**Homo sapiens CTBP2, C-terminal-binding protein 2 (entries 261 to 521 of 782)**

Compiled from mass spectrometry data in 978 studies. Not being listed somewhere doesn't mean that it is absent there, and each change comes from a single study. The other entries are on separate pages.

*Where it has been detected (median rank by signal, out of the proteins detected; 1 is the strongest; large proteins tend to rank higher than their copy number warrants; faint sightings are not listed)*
* exocrine pancreas parenchyma | #1800 of 5900 (1 study)
* PC-3 cells | #1900 of 6400 (9 studies, middle half 1500 to 2800)
* fibroblasts | #1800 of 5700 (6 studies, 1100 to 2600)
* DKFZ-BT66 cells | #1800 of 5700 (1 study)
* hTERT RPE-1 cells | #2000 of 7100 (3 studies, 760 to 3300)
* SW1710 cells | #1200 of 2500 (1 study)
* Hs 578T cells | #1800 of 5600 (2 studies, 1700 to 2000)
* 1321N1 cells | #2600 of 11000 (1 study)
* LX-2 cells | #2100 of 7300 (2 studies, 1600 to 2700)
* limbal epithelial stem cells | #1600 of 4100 (1 study)
* exocrine pancreas | #1900 of 5800 (2 studies, 1600 to 2100)
* SK-N-BE(2)-C cells | #1700 of 4700 (1 study)
* CaOV3 cells | #1800 of 5000 (1 study)
* luminal progenitor cells | #1900 of 5800 (1 study)
* SF188 cells | #1300 of 2800 (1 study)
* MOLM-13 cells | #2200 of 7600 (2 studies, 1600 to 2800)
* cultured adipocytes | #1900 of 6000 (1 study)
* MCF7-TR cells | #1400 of 3100 (1 study)
* cortical neurons | #1200 of 2200 (1 study)
* iPSC-derived cardioids | #1700 of 4600 (1 study)
* HFF-1 cells (Homo sapiens with Human betaherpesvirus 5) | #1800 of 5100 (1 study)
* MDA-MB-231 cells | #1800 of 4800 (32 studies, middle half 1200 to 2000)
* C-28/I2 cells | #1600 of 3800 (1 study)
* intestinal epithelial cell monolayers | #1900 of 5500 (1 study)
* SKM-1 cells | #2000 of 6000 (1 study)
* keratinocytes | #1600 of 4000 (5 studies, 1100 to 2400)
* SK-HEP-1 cells | #1500 of 3600 (1 study)
* cortical organoids | #1800 of 4900 (4 studies, 1200 to 2200)
* iPSC-derived myoblasts | #1900 of 5700 (1 study)
* BJ-5ta cells | #2100 of 6400 (1 study)
* KBM-7 cells | #2200 of 7500 (1 study)
* DKFZ-BT40 cells | #1900 of 5600 (1 study)
* RD cells (Homo sapiens with Enterovirus A71) | #1300 of 2600 (1 study)
* LS174T cells | #1800 of 4700 (2 studies, 1500 to 2100)
* bronchial epithelial cells (Homo sapiens with Severe acute respiratory syndrome coronavirus 2) | #1900 of 5400 (1 study)
* MV4-11 cells | #2100 of 6700 (5 studies, 1700 to 2800)
* CHLA-266 cells | #1400 of 2700 (1 study)
* A549 cells (Homo sapiens with Simian adenovirus Y25 with Severe acute respiratory syndrome coronavirus 2) | #2100 of 6400 (1 study)
* RKO cells | #1900 of 5600 (8 studies, middle half 1600 to 2400)
* anterior lens capsule | #1900 of 5500 (1 study)
* melanoma | #2200 of 7300 (3 studies, 1300 to 2600)
* OCI-AML5 cells | #2000 of 5900 (1 study)
* MRC-5 cells (Homo sapiens with Simian adenovirus Y25 with Severe acute respiratory syndrome coronavirus 2) | #2000 of 5900 (1 study)
* Ishikawa cells | #1900 of 5400 (2 studies, 1600 to 2300)
* U251 cells | #1900 of 5400 (3 studies, 1800 to 2200)
* meibomian gland carcinoma cells | #1600 of 3800 (1 study)
* differentiated neurons | #1500 of 3200 (1 study)
* coronary artery endothelial cells | #1800 of 4700 (3 studies, 1300 to 2700)
* bronchial epithelial cells (Homo sapiens with Severe acute respiratory syndrome-related coronavirus) | #1900 of 5400 (1 study)
* MEG-01 cells | #2300 of 7300 (2 studies, 1500 to 3100)
* pancreatic cancer cells | #2100 of 6300 (3 studies, 1600 to 4300)
* SET-2 cells | #2000 of 5900 (1 study)
* esophagus | #2000 of 5900 (2 studies, 720 to 3400)
* MFM223 and MDA-MB-231 cells | #2200 of 6900 (1 study)
* iPSC-derived midbrain dopaminergic neurons | #2200 of 6800 (2 studies, 1900 to 2400)
* SUM159PT cells | #2000 of 5600 (5 studies, 980 to 2400)
* Calu-3 cells | #2300 of 7400 (2 studies, 1900 to 2700)
* ascending colon | #1300 of 2300 (1 study)
* CFPAC-1 cells | #1300 of 2200 (2 studies, 1100 to 1400)
* MDA-MB-468 cells | #2000 of 5600 (5 studies, 1500 to 2600)
* Caco-2 cells | #2000 of 5700 (4 studies, 1500 to 4200)
* skin fibroblasts | #1800 of 4300 (8 studies, middle half 1200 to 2400)
* cardiac organoids | #1900 of 5000 (2 studies, 1700 to 2100)
* testis | #2000 of 5700 (1 study)
* epithelial cells | #1400 of 2900 (1 study)
* stem cell-derived islets | #1900 of 4700 (1 study)
* JSQ-3 cells | #1600 of 3300 (1 study)
* HPDE cells | #1400 of 2500 (1 study)
* endometrium | #1700 of 4000 (1 study)
* tumor | #2200 of 6200 (1 study)
* jejunal enterocytes | #2100 of 6200 (1 study)
* UT-7 cells | #2100 of 5900 (1 study)
* brain endothelial cells | #2500 of 8500 (1 study)
* Purkinje cells | #1600 of 3400 (1 study)
* MO3.13 cells | #1300 of 2400 (2 studies, 1100 to 1600)
* SNU-387 cells | #2200 of 6300 (2 studies, 2000 to 2400)
* Calu-3 cells (Homo sapiens with Severe acute respiratory syndrome coronavirus 2) | #2400 of 7400 (4 studies, 1700 to 3200)
* lung | #2600 of 8800 (3 studies, 1800 to 2600)
* EGI-1 cells | #2100 of 5800 (1 study)
* IGROV1 cells | #2000 of 5200 (1 study)
* MUTZ-3 cells | #1800 of 4200 (1 study)
* Jurkat cells | #2400 of 7500 (3 studies, 450 to 4800)
* 92-1 cells | #1500 of 2900 (1 study)
* bone marrow leukemic blasts | #1300 of 2200 (1 study)
* HFFF-TERT fibroblasts (Homo sapiens with Vaccinia virus) | #2300 of 6900 (2 studies, 2100 to 2500)
* Capan-2 cells | #1400 of 2400 (3 studies, 1200 to 1500)
* metastatic tumor | #1300 of 2100 (1 study)
* MD55A3 cells | #2500 of 7700 (1 study)
* ML-2 cells | #2200 of 5800 (1 study)
* BT12 cells | #1400 of 2400 (1 study)
* BT-20 cells | #2200 of 6000 (2 studies, 2000 to 2400)
* Caco-2 cells (Homo sapiens with Severe acute respiratory syndrome coronavirus 2) | #2000 of 4900 (3 studies, 2000 to 2300)
* 22Rv1 cells | #2100 of 5600 (6 studies, 990 to 3100)
* WPMY-1 cells | #1600 of 3100 (1 study)
* organotypic epidermis | #2400 of 6700 (1 study)
* aortic endothelial cells | #2300 of 6100 (2 studies, 1800 to 2700)
* HFFF-TERT fibroblasts | #2400 of 6900 (2 studies, 2100 to 2600)
* temporal lobe | #1800 of 3800 (1 study)
* cerebellum | #1800 of 3700 (3 studies, 1300 to 2500)
* HaCaT cells | #2400 of 7100 (4 studies, 1100 to 2600)
* HPAC cells | #1400 of 2400 (3 studies, 1300 to 2800)
* N/TERT-1 keratinocytes | #2400 of 6900 (1 study)
* BeWo b30 cells | #1800 of 4000 (1 study)
* SU-DIPGXIII cells | #1500 of 2600 (1 study)
* fibroblasts (Homo sapiens with human cytomegalovirus) | #2400 of 6600 (1 study)
* skin-derived mast cells | #1900 of 4100 (1 study)
* trophoblast stem cells | #1900 of 4400 (1 study)
* MelJuSo cells | #2100 of 5000 (2 studies, 1600 to 2500)
* KG-1a cells | #2300 of 6000 (1 study)
* cultured cancer cells | #2700 of 8300 (1 study)
* jejunal mucosa | #2300 of 6400 (1 study)
* EA.hy926 cells | #2600 of 7900 (2 studies, 2500 to 2700)
* colon organoids | #1700 of 3300 (3 studies, 1000 to 1900)
* iPSC-derived neuronal cells | #2600 of 7600 (1 study)
* H1299 cells | #2500 of 7300 (3 studies, 2300 to 2800)
* bone marrow mesenchymal stem cells | #2200 of 5500 (2 studies, 1200 to 3300)
* HUVEC-CS cells | #2300 of 5900 (1 study)
* SCC61 cells | #1700 of 3300 (1 study)
* CD34+ bone marrow cells | #1900 of 4100 (1 study)
* MRC-5 cells | #2100 of 4700 (2 studies, 2000 to 2100)
* iPSC-derived neural cells | #2700 of 8300 (1 study)
* 293T cells (Homo sapiens with Severe acute respiratory syndrome coronavirus 2) | #2600 of 7600 (1 study)
* OMM2.3 cells | #1700 of 3300 (1 study)
* colon | #2000 of 4400 (6 studies, 1400 to 3000)
* NBL-S cells | #1900 of 3900 (1 study)
* urinary bladder | #2000 of 4600 (1 study)
* thyroid gland | #1900 of 4100 (2 studies, 1800 to 2100)
* THP-1 cells | #2300 of 5900 (13 studies, middle half 2000 to 2800)
* DAOY cells | #2300 of 5900 (2 studies, 1600 to 3100)
* giant cell tumor of bone cells | #2600 of 7000 (1 study)
* THP-1 macrophages (Homo sapiens with Vaccinia virus) | #2600 of 7200 (1 study)
* bone marrow mesenchymal progenitor cells | #1800 of 3500 (1 study)
* A673 cells | #2400 of 5900 (2 studies, 2200 to 2500)
* KGN cells | #2000 of 4100 (3 studies, 1700 to 2200)
* QH cells | #1800 of 3500 (1 study)
* myotubes | #2100 of 4800 (1 study)
* SW48 cells | #1800 of 3400 (1 study)
* pancreatic tumor epithelium | #1700 of 3200 (1 study)
* lung endothelial cells | #2800 of 8500 (1 study)
* endothelial colony forming cells | #2800 of 8300 (1 study)
* HCT-15 cells | #2400 of 5900 (2 studies, 370 to 4400)
* CuFi-5 cells | #1900 of 3700 (1 study)
* monocytes | #1700 of 2800 (1 study)
* B cells | #2200 of 4900 (2 studies, 1400 to 2900)
* iPSC-derived astrocytes | #2600 of 6800 (4 studies, 1000 to 3300)
* Ewing sarcoma cells | #2700 of 7300 (1 study)
* mesangial cells | #2600 of 6800 (1 study)
* UPMD2 cells | #1800 of 3200 (1 study)
* placenta barrier model | #2600 of 7000 (1 study)
* NCI-H838 cells | #1800 of 3100 (1 study)
* EOL-1 cells | #2400 of 5900 (1 study)
* SQ20B cells | #1800 of 3200 (1 study)
* iPSC-derived endothelial cells | #2600 of 6700 (1 study)
* LN-229 cells | #1700 of 2900 (1 study)
* astrocytes | #2000 of 4000 (2 studies, 740 to 3300)
* intestine | #1600 of 2600 (1 study)
* colon mucosa | #2200 of 4900 (1 study)
* SUIT-2 cells | #1600 of 2500 (1 study)
* HFFF-TERT fibroblasts (Homo sapiens with Human betaherpesvirus 5) | #2700 of 7000 (2 studies, 2400 to 2900)
* cardiac endothelial cells | #2900 of 8400 (1 study)
* honeycomb cyst airway | #1900 of 3500 (1 study)
* NALM-6 cells | #2900 of 8100 (1 study)
* neuroepithelial stem cells | #1800 of 3200 (1 study)
* PLB-985 cells | #2500 of 5900 (1 study)
* liver endothelial cells | #3000 of 8400 (1 study)
* CA1 region of hippocampus | #2400 of 5300 (1 study)
* pancreatic stellate cells | #2100 of 4200 (1 study)
* MDA-MB-231-LM2 cells | #2400 of 5600 (1 study)
* RCC4 cells | #2600 of 6300 (1 study)
* SaOS-2 cells | #2400 of 5400 (2 studies, 1400 to 3300)
* 293T cells | #2400 of 5400 (2 studies, 2100 to 2700)
* kidney endothelial cells | #3000 of 8500 (1 study)
* pancreatic islets | #2500 of 5800 (2 studies, 2200 to 2800)
* diffuse intrinsic pontine glioma cells | #1700 of 2600 (1 study)
* LN-18 cells | #1600 of 2300 (1 study)
* Caki-2 cells | #1900 of 3300 (1 study)
* intestinal organoid monolayers (Homo sapiens with microbial community) | #2600 of 6300 (1 study)
* HMC3 cells | #3000 of 8100 (2 studies, 2200 to 3700)
* ERα-CALUX cells | #2300 of 4700 (1 study)
* JHOC-5 cells | #2700 of 6900 (2 studies, 2200 to 3300)
* lung tumor | #2500 of 5700 (4 studies, 1900 to 3200)
* neutrophils | #1800 of 2900 (2 studies, 1700 to 1800)
* EBC-1 cells | #2800 of 7100 (1 study)
* monocytes (Homo sapiens with Zika virus) | #1800 of 2800 (1 study)
* articular chondrocytes | #2800 of 7200 (1 study)
* tumor pericytes | #2500 of 5600 (1 study)
* Huh7 cells | #2900 of 7400 (6 studies, 1800 to 6500)
* GAMG cells | #2800 of 7000 (2 studies, 2700 to 2800)
* gingival fibroblasts (Homo sapiens with Human alphaherpesvirus 1) | #2400 of 5200 (1 study)
* bone marrow mesenchymal stromal cells | #2300 of 4800 (2 studies, 1400 to 3200)
* osteosarcoma cells | #2800 of 7100 (1 study)
* midbrain organoids | #2700 of 6300 (1 study)
* PNT1A cells | #2400 of 5300 (1 study)
* THP-1 cells (Homo sapiens with Semliki Forest virus) | #2400 of 4900 (1 study)
* HaCaT cells (Homo sapiens with Human alphaherpesvirus 1) | #2600 of 5800 (1 study)
* NCI-H1650 cells | #2000 of 3300 (1 study)
* iPSC-derived macrophages | #3200 of 9100 (1 study)
* SW1990 cells | #2900 of 7000 (1 study)
* adipose-derived stem cells | #1900 of 3100 (1 study)
* microglia | #2900 of 7200 (1 study)
* skin | #2200 of 4100 (4 studies, 1700 to 3200)
* ARPE-19 cells | #2800 of 6600 (2 studies, 2000 to 3600)
* UPMM3 cells | #2000 of 3200 (1 study)
* KURAMOCHI cells | #2400 of 5100 (1 study)
* fibroblastic foci | #1800 of 2700 (1 study)
* OCI-AML2 cells | #2700 of 6100 (1 study)
* H4 neuroglioma cells | #2000 of 3500 (1 study)
* placenta | #1700 of 2500 (1 study)
* SW480 and SW620 cells | #2100 of 3700 (1 study)
* RERF-LC-KJ cells | #2000 of 3300 (1 study)
* germinal vesicle oocytes | #2700 of 6000 (1 study)
* A431/CCKBR cells | #2100 of 3500 (1 study)
* cholangiocytes | #3000 of 7500 (1 study)
* hippocampus | #2400 of 4700 (2 studies, 2300 to 2500)
* synovial fibroblasts | #2200 of 4100 (2 studies, 1400 to 3000)
* dermal fibroblasts | #2600 of 5700 (7 studies, 1200 to 3500)
* NB4 cells | #2500 of 4900 (2 studies, 2000 to 2900)
* SNU-C5 cells (Homo sapiens with Escherichia coli) | #3300 of 9100 (1 study)
* nasal epithelium ALI culture | #2300 of 4300 (1 study)
* Tig120 fibroblasts | #2100 of 3500 (1 study)
* nasal epithelium ALI culture (Homo sapiens with Severe acute respiratory syndrome coronavirus 2) | #2300 of 4300 (1 study)
* NLF cells | #2100 of 3600 (1 study)
* synovial membrane | #2900 of 7000 (1 study)
* UPMM2 cells | #1900 of 3000 (1 study)
* alveolar type 2 epithelial cells | #1800 of 2600 (1 study)
* SIG-M5 cells | #2700 of 5800 (1 study)
* blood outgrowth endothelial cells | #3300 of 8300 (1 study)
* myocardium | #2800 of 6000 (1 study)
* Merkel cell carcinoma xenograft tumor (Homo sapiens with Mus musculus) | #3700 of 11000 (1 study)
* MOLT-16 cells | #2100 of 3400 (1 study)
* peripheral blood mononuclear cells | #2900 of 6300 (3 studies, 2400 to 4200)
* BT40 cells | #2500 of 4600 (1 study)
* K029A cells | #2900 of 6600 (1 study)
* pancreatic stroma | #2700 of 5300 (1 study)
* dental pulp stem cells | #2400 of 4400 (1 study)
* SNU-C5 cells | #3200 of 8000 (1 study)
* SK-BR-3 cells | #2700 of 5600 (3 studies, 1400 to 3400)
* embryoid bodies | #3100 of 7200 (1 study)
* bladder cancer cell lines | #2600 of 4900 (1 study)
* cervical squamous cell carcinoma cells | #2900 of 6300 (1 study)
* iPSC-derived microglia | #3000 of 6700 (2 studies, 2100 to 3900)
* blood neutrophils | #2400 of 4200 (4 studies, 1300 to 2800)
* OCI-AML3 cells | #2600 of 5100 (2 studies, 1900 to 3300)
* THP-1 macrophages | #2800 of 5500 (5 studies, 2600 to 3800)
* SK-MEL-239 cells | #2500 of 4700 (1 study)
* placental villi (Homo sapiens with Zika virus) | #2100 of 3200 (1 study)
* glioma stem cells | #3400 of 8500 (2 studies, 3400 to 3500)
* thoracic aorta | #3100 of 6800 (1 study)
* ileum | #2200 of 3500 (1 study)
* ES-2 cells | #2600 of 4800 (1 study)
* pericytes | #3000 of 6500 (1 study)
* pancreatic tumor | #3400 of 8200 (2 studies, 2400 to 4400)
* dentate gyrus | #2600 of 4900 (1 study)
* transplanted colon organoids | #2600 of 4700 (1 study)
* low-grade serous ovarian carcinoma cell lines | #2800 of 5500 (1 study)
* low-density neutrophils | #2200 of 3200 (1 study)
* LGG275 astrocytoma cells | #2800 of 5300 (1 study)
* kidney tubular epithelial cells | #3700 of 9200 (1 study)
* placental villi | #2200 of 3200 (1 study)
* liver | #2900 of 5500 (2 studies, 2000 to 3800)
* intracellular in epithelial cells (Pseudomonas aeruginosa with Homo sapiens) | #2500 of 4200 (1 study)